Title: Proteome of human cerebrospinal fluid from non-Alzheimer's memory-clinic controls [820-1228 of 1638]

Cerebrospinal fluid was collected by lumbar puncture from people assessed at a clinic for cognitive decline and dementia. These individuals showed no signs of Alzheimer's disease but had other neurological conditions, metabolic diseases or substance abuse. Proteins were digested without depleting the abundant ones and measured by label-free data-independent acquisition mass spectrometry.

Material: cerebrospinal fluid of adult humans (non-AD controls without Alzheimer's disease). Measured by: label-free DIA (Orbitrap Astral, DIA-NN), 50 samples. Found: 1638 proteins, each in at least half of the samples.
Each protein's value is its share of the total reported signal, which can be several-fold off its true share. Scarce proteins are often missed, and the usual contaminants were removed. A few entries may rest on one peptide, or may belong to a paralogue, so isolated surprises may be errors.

symbol,protein name,amount (ppm),seen in
IGLON5,IgLON family member 5,49,50/50
CTSO,Cathepsin O,49,47/50
METRNL,Meteorin-like protein,49,50/50
TMEM132B,Transmembrane protein 132B,49,50/50
GSTP1,Glutathione S-transferase P,49,50/50
SMPDL3B,Acid sphingomyelinase-like phosphodiesterase 3b,49,50/50
SLITRK5,SLIT and NTRK-like protein 5,48,50/50
SPIDR,DNA repair-scaffolding protein,48,48/50
GSDMA,Gasdermin-A,48,48/50
RTN4RL1,Reticulon-4 receptor-like 1,48,50/50
IGLV6-57,Immunoglobulin lambda variable 6-57,48,49/50
PNOC,Prepronociceptin,48,45/50
YBX3,Y-box-binding protein 3,48,50/50
SLC39A10,Zinc transporter ZIP10,48,50/50
RELT,Tumor necrosis factor receptor superfamily member 19L,47,49/50
PNPT1,"Polyribonucleotide nucleotidyltransferase 1, mitochondrial",47,32/50
RNF13,E3 ubiquitin-protein ligase RNF13,47,50/50
GMFB,Glia maturation factor beta,47,49/50
SCN4B,Sodium channel regulatory subunit beta-4,47,44/50
IGLV3-27,Immunoglobulin lambda variable 3-27,47,39/50
CLSTN2,Calsyntenin-2,47,50/50
AP2B1,AP-2 complex subunit beta,47,48/50
COL15A1,Collagen alpha-1(XV) chain,47,50/50
CD109,CD109 antigen,47,50/50
GAA,Lysosomal alpha-glucosidase,47,50/50
FAM20B,Glycosaminoglycan xylosylkinase,47,47/50
IGHV1-2,Immunoglobulin heavy variable 1-2,47,49/50
G6PD,Glucose-6-phosphate 1-dehydrogenase,46,30/50
JAM2,Junctional adhesion molecule B,46,50/50
ARSA,Arylsulfatase A,46,50/50
LDLR,Low-density lipoprotein receptor,46,46/50
GNS,N-acetylglucosamine-6-sulfatase,46,50/50
ADAM28,Disintegrin and metalloproteinase domain-containing protein 28,46,48/50
MRC2,C-type mannose receptor 2,46,50/50
MFAP2,Microfibrillar-associated protein 2,46,49/50
S100A4,Protein S100-A4,45,50/50
CEP192,Centrosomal protein of 192 kDa,45,30/50
IGHV3-64,Immunoglobulin heavy variable 3-64,45,46/50
ENPP5,Ectonucleotide pyrophosphatase/phosphodiesterase family member 5,45,49/50
NNT,"NAD(P) transhydrogenase, mitochondrial",45,42/50
XXYLT1,Xyloside xylosyltransferase 1,45,50/50
BAMBI,BMP and activin membrane-bound inhibitor homolog,45,48/50
RAB5A,Ras-related protein Rab-5A,44,31/50
CA11,Carbonic anhydrase-related protein 11,44,49/50
RTBDN,Retbindin,44,49/50
BGN,Biglycan,44,50/50
NME1,Nucleoside diphosphate kinase A,44,50/50
ATP1B1,Sodium/potassium-transporting ATPase subunit beta-1,44,50/50
IDH1,Isocitrate dehydrogenase [NADP] cytoplasmic,44,50/50
XYLT1,Xylosyltransferase 1,44,50/50
PSMA1,Proteasome subunit alpha type-1,44,50/50
BSG,Basigin,43,48/50
PLBD2,Putative phospholipase B-like 2,43,50/50
BTN2A1/BTN2A2,Butyrophilin subfamily 2 member A1,43,49/50
SIGLEC14,Sialic acid-binding Ig-like lectin 14,43,47/50
VWF,von Willebrand factor,43,50/50
IGKV1-8,Immunoglobulin kappa variable 1-8,43,48/50
LRRC15,Leucine-rich repeat-containing protein 15,43,31/50
IFNGR1,Interferon gamma receptor 1,43,48/50
BMP1,Bone morphogenetic protein 1,43,49/50
COL14A1,Collagen alpha-1(XIV) chain,42,49/50
COTL1,Coactosin-like protein,42,50/50
OXT,Oxytocin-neurophysin 1,42,49/50
FRRS1L,DOMON domain-containing protein FRRS1L,42,50/50
SFN,14-3-3 protein sigma,42,34/50
MDGA1,MAM domain-containing glycosylphosphatidylinositol anchor protein 1,42,50/50
SLC3A2,Amino acid transporter heavy chain SLC3A2,42,50/50
ABI3BP,Target of Nesh-SH3,42,50/50
CDH1,Cadherin-1,42,49/50
SEMA6D,Semaphorin-6D,42,50/50
CHST10,Carbohydrate sulfotransferase 10,42,50/50
PIGR,Polymeric immunoglobulin receptor,42,50/50
CHAD,Chondroadherin,42,49/50
ACTA1,"Actin, alpha skeletal muscle",41,49/50
SH3BGRL3,SH3 domain-binding glutamic acid-rich-like protein 3,41,50/50
PDIA3,Protein disulfide-isomerase A3,41,50/50
HPR,Haptoglobin-related protein,41,50/50
S100A7L2,Protein S100-A7-like 2,41,37/50
NTRK3,NT-3 growth factor receptor,41,48/50
BST1,ADP-ribosyl cyclase/cyclic ADP-ribose hydrolase 2,41,49/50
NTNG1,Netrin-G1,41,50/50
B3GALNT1,"UDP-GalNAc:beta-1,3-N-acetylgalactosaminyltransferase 1",41,50/50
THBS1,Thrombospondin-1,41,50/50
ERAP1,Endoplasmic reticulum aminopeptidase 1,40,49/50
ADAMTS4,A disintegrin and metalloproteinase with thrombospondin motifs 4,40,50/50
SNX3,Sorting nexin-3,40,28/50
NPEPPS,Puromycin-sensitive aminopeptidase,40,50/50
TMEM132C,Transmembrane protein 132C,40,50/50
HGFAC,Hepatocyte growth factor activator serine protease,40,49/50
GANAB,Neutral alpha-glucosidase AB,40,50/50
PLOD1,"Procollagen-lysine,2-oxoglutarate 5-dioxygenase 1",40,50/50
RPL27A,Large ribosomal subunit protein uL15,40,47/50
GPI,Glucose-6-phosphate isomerase,40,49/50
SORCS1,VPS10 domain-containing receptor SorCS1,40,50/50
GSR,"Glutathione reductase, mitochondrial",40,50/50
TYRO3,Tyrosine-protein kinase receptor TYRO3,40,50/50
UCHL1,Ubiquitin carboxyl-terminal hydrolase isozyme L1,40,48/50
PTPRK,Receptor-type tyrosine-protein phosphatase kappa,40,50/50
CFL1,Cofilin-1,40,50/50
LRRTM2,Leucine-rich repeat transmembrane neuronal protein 2,40,48/50
IGFBPL1,Insulin-like growth factor-binding protein-like 1,39,48/50
PLOD3,Multifunctional procollagen lysine hydroxylase and glycosyltransferase LH3,39,50/50
YWHAG,14-3-3 protein gamma,39,50/50
ITGBL1,Integrin beta-like protein 1,39,50/50
CRELD1,Protein disulfide isomerase CRELD1,39,50/50
MFGE8,Lactadherin,39,50/50
CHST8,Carbohydrate sulfotransferase 8,39,50/50
HLA-C,"HLA class I histocompatibility antigen, C alpha chain",38,49/50
CHI3L2,Chitinase-3-like protein 2,38,49/50
HSP90AA1,Heat shock protein HSP 90-alpha,38,50/50
PDGFRB,Platelet-derived growth factor receptor beta,38,50/50
CHRD,Chordin,38,50/50
STC2,Stanniocalcin-2,38,50/50
EPHB2,Ephrin type-B receptor 2,38,48/50
PLXNB3,Plexin-B3,38,50/50
CACNA2D2,Voltage-dependent calcium channel subunit alpha-2/delta-2,38,50/50
LAMA5,Laminin subunit alpha-5,38,50/50
CNTN3,Contactin-3,38,50/50
LTBP1,Latent-transforming growth factor beta-binding protein 1,38,50/50
KIT,Mast/stem cell growth factor receptor Kit,38,50/50
WLS,Protein wntless homolog,38,47/50
UNC5C,Netrin receptor UNC5C,38,49/50
BAZ1A,Bromodomain adjacent to zinc finger domain protein 1A,38,32/50
NLGN1,Neuroligin-1,37,50/50
ROBO2,Roundabout homolog 2,37,48/50
SERPINB6,Serpin B6,37,50/50
SORCS2,VPS10 domain-containing receptor SorCS2,37,45/50
PZP,Pregnancy zone protein,37,44/50
S100A6,Protein S100-A6,37,43/50
PLEC,Plectin,37,46/50
NEU1,Sialidase-1,37,50/50
RPL3,Large ribosomal subunit protein uL3,37,32/50
NCSTN,Nicastrin,37,50/50
IGHD,Immunoglobulin heavy constant delta,37,39/50
TPM1,Tropomyosin alpha-1 chain,37,50/50
GASK1A,Golgi-associated kinase 1A,37,49/50
CCL3/CCL23/CCL15,C-C motif chemokine 3,37,30/50
COL12A1,Collagen alpha-1(XII) chain,37,50/50
CDH8,Cadherin-8,37,49/50
YWHAE,14-3-3 protein epsilon,37,50/50
HPRT1,Hypoxanthine-guanine phosphoribosyltransferase,37,50/50
TIMP4,Metalloproteinase inhibitor 4,37,50/50
PEPD,Xaa-Pro dipeptidase,37,50/50
FZD7,Frizzled-7,37,48/50
PDGFA,Platelet-derived growth factor subunit A,37,49/50
KLK10,Kallikrein-10,37,43/50
LMAN1,Protein ERGIC-53,36,48/50
MYOC,Myocilin,36,47/50
ST8SIA3,"Alpha-N-acetylneuraminate alpha-2,8-sialyltransferase ST8SIA3",36,50/50
ABHD14A,Protein ABHD14A,36,49/50
IGKV1-39/IGKV1D-39,Immunoglobulin kappa variable 1-39,36,45/50
PMS2P2,Putative postmeiotic segregation increased 2-like protein 2,36,31/50
HSPE1,"10 kDa heat shock protein, mitochondrial",36,48/50
IGLV3-1,Immunoglobulin lambda variable 3-1,36,50/50
MSLN,Mesothelin,35,48/50
FAM20C,Extracellular serine/threonine protein kinase FAM20C,35,45/50
IGKV6D-21,Immunoglobulin kappa variable 6D-21,35,48/50
HSPA2,Heat shock-related 70 kDa protein 2,35,48/50
VMO1,Vitelline membrane outer layer protein 1 homolog,35,47/50
CAMK2D,Calcium/calmodulin-dependent protein kinase type II subunit delta,35,42/50
CFHR4,Complement factor H-related protein 4,35,47/50
DIPK2B,Divergent protein kinase domain 2B,35,43/50
CD5L,CD5 antigen-like,35,50/50
ENO3,Beta-enolase,35,50/50
ADAMTS1,A disintegrin and metalloproteinase with thrombospondin motifs 1,35,49/50
EPHA5,Ephrin type-A receptor 5,35,50/50
EDNRB,Endothelin receptor type B,35,50/50
DSG2,Desmoglein-2,35,49/50
EPHB6,Ephrin type-B receptor 6,35,50/50
FSTL3,Follistatin-related protein 3,35,50/50
CEL,Bile salt-activated lipase,35,49/50
TAC1,Protachykinin-1,35,33/50
NSG1,Neuronal vesicle trafficking-associated protein 1,35,46/50
IGHV2-5,Immunoglobulin heavy variable 2-5,35,44/50
TMEM132D,Transmembrane protein 132D,34,50/50
BPIFA2,BPI fold-containing family A member 2,34,28/50
SELENOM,Selenoprotein M,34,50/50
CD99,CD99 antigen,34,48/50
GSTO1,Glutathione S-transferase omega-1,34,50/50
DIPK1C,Divergent protein kinase domain 1C,34,46/50
NPTN,Neuroplastin,34,49/50
GOLIM4,Golgi integral membrane protein 4,34,50/50
GALNT18,Polypeptide N-acetylgalactosaminyltransferase 18,34,49/50
CCL14,C-C motif chemokine 14,34,48/50
CPN1,Carboxypeptidase N catalytic chain,33,48/50
TMEM59L,Transmembrane protein 59-like,33,46/50
PTPRR,Receptor-type tyrosine-protein phosphatase R,33,45/50
UNC5B,Netrin receptor UNC5B,33,47/50
GGCT,Gamma-glutamylcyclotransferase,33,50/50
VWC2,Brorin,33,50/50
YWHAB,14-3-3 protein beta/alpha,33,48/50
H4C1,Histone H4,33,46/50
TREM2,Triggering receptor expressed on myeloid cells 2,33,49/50
WFDC12,WAP four-disulfide core domain protein 12,32,33/50
ARHGEF40,Rho guanine nucleotide exchange factor 40,32,48/50
GALNT1,Polypeptide N-acetylgalactosaminyltransferase 1,32,49/50
SFRP4,Secreted frizzled-related protein 4,32,49/50
SCN2B,Sodium channel regulatory subunit beta-2,32,50/50
PAMR1,Inactive serine protease PAMR1,32,41/50
USP7,Ubiquitin carboxyl-terminal hydrolase 7,32,26/50
CDH10,Cadherin-10,32,49/50
IMPA1,Inositol monophosphatase 1,32,49/50
COL16A1,Collagen alpha-1(XVI) chain,32,47/50
LRBA,Lipopolysaccharide-responsive and beige-like anchor protein,32,34/50
IFI30,Gamma-interferon-inducible lysosomal thiol reductase,32,50/50
ADAM10,Disintegrin and metalloproteinase domain-containing protein 10,32,49/50
OLFM2,Noelin-2,32,49/50
CCDC126,Coiled-coil domain-containing protein 126,31,43/50
ANTXR1,Anthrax toxin receptor 1,31,50/50
PRAP1,Proline-rich acidic protein 1,31,49/50
MERTK,Tyrosine-protein kinase Mer,31,46/50
PLXDC1,Plexin domain-containing protein 1,31,50/50
GALNT6,Polypeptide N-acetylgalactosaminyltransferase 6,31,50/50
ADM,Pro-adrenomedullin,31,46/50
ISLR2,Immunoglobulin superfamily containing leucine-rich repeat protein 2,31,48/50
SYT1,Synaptotagmin-1,31,46/50
SH3BGRL,Adapter SH3BGRL,31,49/50
MPZ,Myelin protein P0,31,29/50
SRPX,Sushi repeat-containing protein SRPX,31,50/50
HLA-A,"HLA class I histocompatibility antigen, A alpha chain",30,49/50
MYO1C,Unconventional myosin-Ic,30,32/50
TMEM25,Transmembrane protein 25,30,50/50
NAMPT,Nicotinamide phosphoribosyltransferase,30,26/50
SEMA4D,Semaphorin-4D,30,49/50
EPHA10,Ephrin type-A receptor 10,30,50/50
MGAT2,"Alpha-1,6-mannosyl-glycoprotein 2-beta-N-acetylglucosaminyltransferase",30,50/50
P4HB,Protein disulfide-isomerase,29,50/50
SERPINA12,Serpin A12,29,40/50
RDH14,Retinol dehydrogenase 14,29,31/50
ADGRL2,Adhesion G protein-coupled receptor L2,29,50/50
MARCKS,Myristoylated alanine-rich C-kinase substrate,29,49/50
SPINT1,Kunitz-type protease inhibitor 1,29,50/50
ETFA,"Electron transfer flavoprotein subunit alpha, mitochondrial",29,34/50
TBC1D30,TBC1 domain family member 30,29,30/50
FUT11,GDP-fucose protein O-fucosyltransferase 4,29,50/50
PLA2G15,Lysosomal phospholipase A and acyltransferase,29,50/50
TFRC,Transferrin receptor protein 1,29,50/50
GLG1,Golgi apparatus protein 1,29,49/50
PTPRT,Receptor-type tyrosine-protein phosphatase T,29,49/50
PCYOX1,Prenylcysteine oxidase 1,29,50/50
IGKV6-21,Immunoglobulin kappa variable 6-21,29,43/50
FLNA,Filamin-A,29,50/50
RCN1,Reticulocalbin-1,29,46/50
EXT1,Exostosin-1,29,49/50
H3-3A,Histone H3.3,29,48/50
TGFBR2,TGF-beta receptor type-2,29,44/50
KATNA1/KATNAL1,Katanin p60 ATPase-containing subunit A1,29,32/50
S100A14,Protein S100-A14,29,42/50
MELTF,Melanotransferrin,28,50/50
IGF2R,Cation-independent mannose-6-phosphate receptor,28,49/50
ANXA5,Annexin A5,28,50/50
SLC5A5,Sodium/iodide cotransporter,28,49/50
SMOC1,SPARC-related modular calcium-binding protein 1,28,49/50
EDIL3,EGF-like repeat and discoidin I-like domain-containing protein 3,28,36/50
CANX,Calnexin,28,49/50
CD93,Complement component C1q receptor,28,47/50
GGT7,Glutathione hydrolase 7,28,49/50
PCDH7,Protocadherin-7,28,50/50
APOF,Apolipoprotein F,28,50/50
KLK11,Kallikrein-11,28,50/50
GRN,Progranulin,28,50/50
FSCN1,Fascin,27,50/50
ATP1A1,Sodium/potassium-transporting ATPase subunit alpha-1,27,50/50
LAMC3,Laminin subunit gamma-3,27,49/50
LY86,Lymphocyte antigen 86,27,47/50
HBD,Hemoglobin subunit delta,27,31/50
UBE2V2,Ubiquitin-conjugating enzyme E2 variant 2,27,46/50
SRGN,Serglycin,27,43/50
CD74,HLA class II histocompatibility antigen gamma chain,27,47/50
WASL,Actin nucleation-promoting factor WASL,27,34/50
TRHDE,Thyrotropin-releasing hormone-degrading ectoenzyme,27,50/50
EFNB3,Ephrin-B3,27,42/50
ITM2B,Integral membrane protein 2B,26,50/50
TMEM212,Transmembrane protein 212,26,40/50
ACE,Angiotensin-converting enzyme,26,49/50
CPXM2,Inactive carboxypeptidase-like protein X2,26,49/50
IGSF1,Immunoglobulin superfamily member 1,26,50/50
GASK1B,Golgi-associated kinase 1B,26,48/50
C1QL3,Complement C1q-like protein 3,26,48/50
HEPACAM,Hepatic and glial cell adhesion molecule,26,44/50
SKP1,S-phase kinase-associated protein 1,26,49/50
CBR1,Carbonyl reductase [NADPH] 1,26,43/50
CPD,Carboxypeptidase D,26,49/50
MIA3,Transport and Golgi organization protein 1 homolog,26,48/50
IGKV1D-13/IGKV1-13,Immunoglobulin kappa variable 1D-13,26,39/50
IFNAR2,Interferon alpha/beta receptor 2,26,44/50
CAPNS1,Calpain small subunit 1,26,39/50
TFF3,Trefoil factor 3,26,38/50
CRISP3,Cysteine-rich secretory protein 3,26,43/50
MANEAL,"Glycoprotein endo-alpha-1,2-mannosidase-like protein",25,50/50
PROZ,Vitamin K-dependent protein Z,25,49/50
NAGA,Alpha-N-acetylgalactosaminidase,25,46/50
CD46,Membrane cofactor protein,25,46/50
TNFRSF12A,Tumor necrosis factor receptor superfamily member 12A,25,42/50
SQSTM1,Sequestosome-1,25,47/50
LRP11,Low-density lipoprotein receptor-related protein 11,25,50/50
OLFML2A,Olfactomedin-like protein 2A,25,47/50
FLNC,Filamin-C,25,45/50
AHNAK,Neuroblast differentiation-associated protein AHNAK,25,47/50
IGLV5-39,Immunoglobulin lambda variable 5-39,24,32/50
EIF5A,Eukaryotic translation initiation factor 5A-1,24,50/50
IGLV7-43,Immunoglobulin lambda variable 7-43,24,42/50
GFRA3,GDNF family receptor alpha-3,24,48/50
PSAT1,Phosphoserine aminotransferase,24,50/50
PTPRJ,Receptor-type tyrosine-protein phosphatase eta,24,49/50
NAXE,NAD(P)H-hydrate epimerase,24,50/50
CLMP,CXADR-like membrane protein,24,50/50
PRKDC,DNA-dependent protein kinase catalytic subunit,24,32/50
ADAMDEC1,ADAM DEC1,24,33/50
DNAJC3,DnaJ homolog subfamily C member 3,24,47/50
HAPLN4,Hyaluronan and proteoglycan link protein 4,24,45/50
ST8SIA5,"Alpha-2,8-sialyltransferase 8E",24,44/50
EGFR,Epidermal growth factor receptor,24,50/50
COLEC11,Collectin-11,24,40/50
CRP,C-reactive protein,24,36/50
PCDH8,Protocadherin-8,24,48/50
NUCB2,Nucleobindin-2,24,48/50
PDGFRA,Platelet-derived growth factor receptor alpha,24,43/50
LCN2,Neutrophil gelatinase-associated lipocalin,24,50/50
ANPEP,Aminopeptidase N,24,49/50
CHIT1,Chitotriosidase-1,24,36/50
KIAA0319,Dyslexia-associated protein KIAA0319,24,48/50
PGM1,Phosphoglucomutase-1,24,50/50
CPB1,Carboxypeptidase B,23,49/50
IGKV1D-8,Immunoglobulin kappa variable 1D-8,23,45/50
EIF6,Eukaryotic translation initiation factor 6,23,25/50
RNF123,E3 ubiquitin-protein ligase RNF123,23,32/50
MDH2,"Malate dehydrogenase, mitochondrial",23,49/50
PCSK9,Proprotein convertase subtilisin/kexin type 9,23,49/50
ANKHD1,Ankyrin repeat and KH domain-containing protein 1,23,30/50
LRRC4,Leucine-rich repeat-containing protein 4,23,46/50
C1QL1,C1q-related factor,23,45/50
HEG1,Protein HEG homolog 1,23,50/50
MAN1A2,"Mannosyl-oligosaccharide 1,2-alpha-mannosidase IB",23,49/50
CA1,Carbonic anhydrase 1,23,35/50
CA2,Carbonic anhydrase 2,23,36/50
LOX,Protein-lysine 6-oxidase,23,47/50
IGKV1-37,Probable non-functional immunoglobulinn kappa variable 1-37,23,37/50
EEF2,Elongation factor 2,23,48/50
MMP16,Matrix metalloproteinase-16,23,43/50
DYNLL1,"Dynein light chain 1, cytoplasmic",22,47/50
IGKV1D-16,Immunoglobulin kappa variable 1D-16,22,26/50
CORO1B,Coronin-1B,22,35/50
APMAP,Adipocyte plasma membrane-associated protein,22,43/50
EMILIN1,EMILIN-1,22,46/50
AMY1C,,22,50/50
PSMB1,Proteasome subunit beta type-1,22,41/50
ENPP6,Glycerophosphocholine cholinephosphodiesterase ENPP6,22,48/50
ADGRB3,Adhesion G protein-coupled receptor B3,22,45/50
ADGRB1,Adhesion G protein-coupled receptor B1,22,49/50
STAB1,Stabilin-1,22,49/50
SEMA3B,Semaphorin-3B,22,49/50
CKB,Creatine kinase B-type,22,47/50
IGHV1-46,Immunoglobulin heavy variable 1-46,22,35/50
METRN,Meteorin,22,45/50
MGAT5,"Alpha-1,6-mannosylglycoprotein 6-beta-N-acetylglucosaminyltransferase A",22,50/50
MDGA2,MAM domain-containing glycosylphosphatidylinositol anchor protein 2,21,50/50
LPA,Apolipoprotein(a),21,31/50
PILRA,Paired immunoglobulin-like type 2 receptor alpha,21,49/50
SMPDL3A,Cyclic GMP-AMP phosphodiesterase SMPDL3A,21,48/50
TM9SF3,Transmembrane 9 superfamily member 3,21,41/50
POF1B,Protein POF1B,21,48/50
DLD,"Dihydrolipoyl dehydrogenase, mitochondrial",21,44/50
TNC,Tenascin,21,48/50
NOTCH2,Neurogenic locus notch homolog protein 2,21,48/50
IGKV2-40/IGKV2D-40,Immunoglobulin kappa variable 2-40,21,44/50
CD81,CD81 antigen,21,43/50
MATN2,Matrilin-2,21,49/50
TUBA1C,Tubulin alpha-1C chain,21,49/50
PTN,Pleiotrophin,21,50/50
DHX57,Putative ATP-dependent RNA helicase DHX57,21,33/50
LRTM2,Leucine-rich repeat and transmembrane domain-containing protein 2,21,45/50
NLGN2,Neuroligin-2,21,48/50
EDN3,Endothelin-3,21,45/50
IGHV1-45,Immunoglobulin heavy variable 1-45,21,48/50
CARD9,Caspase recruitment domain-containing protein 9,21,41/50
ADAMTSL2,ADAMTS-like protein 2,21,47/50
ANGPTL2,Angiopoietin-related protein 2,21,50/50
B4GALNT1,"Beta-1,4 N-acetylgalactosaminyltransferase 1",21,48/50
EFNA3,Ephrin-A3,21,41/50
CRIP1,Cysteine-rich protein 1,21,35/50
CLIC4,Chloride intracellular channel protein 4,20,44/50
HSPA6,Heat shock 70 kDa protein 6,20,36/50
HSP90AB1,Heat shock protein HSP 90-beta,20,39/50
ACHE,Acetylcholinesterase,20,41/50
LFNG,"Beta-1,3-N-acetylglucosaminyltransferase lunatic fringe",20,49/50
GALNT15,Polypeptide N-acetylgalactosaminyltransferase 15,20,47/50
DDT,D-dopachrome decarboxylase,20,37/50
SERPINA10,Protein Z-dependent protease inhibitor,20,50/50
LILRA2,Leukocyte immunoglobulin-like receptor subfamily A member 2,20,43/50
SEL1L,Protein sel-1 homolog 1,20,49/50
STMN1,Stathmin,20,27/50
PDIA6,Protein disulfide-isomerase A6,20,48/50
PSMA6,Proteasome subunit alpha type-6,20,50/50
CDH7,Cadherin-7,20,48/50
VCL,Vinculin,20,49/50
PLXNA1,Plexin-A1,20,48/50
SLITRK4,SLIT and NTRK-like protein 4,20,50/50
RIDA,2-iminobutanoate/2-iminopropanoate deaminase,20,50/50
USP17L23,Ubiquitin carboxyl-terminal hydrolase 17-like protein 23,19,32/50
SCGB1A1,Uteroglobin,19,29/50
VIT,Vitrin,19,43/50
SEMA3E,Semaphorin-3E,19,40/50
IGLV4-69,Immunoglobulin lambda variable 4-69,19,49/50
ESD,S-formylglutathione hydrolase,19,48/50
CD177,CD177 antigen,19,42/50
TIE1,Tyrosine-protein kinase receptor Tie-1,19,42/50
SEMA6B,Semaphorin-6B,19,44/50
WDR1,WD repeat-containing protein 1,19,42/50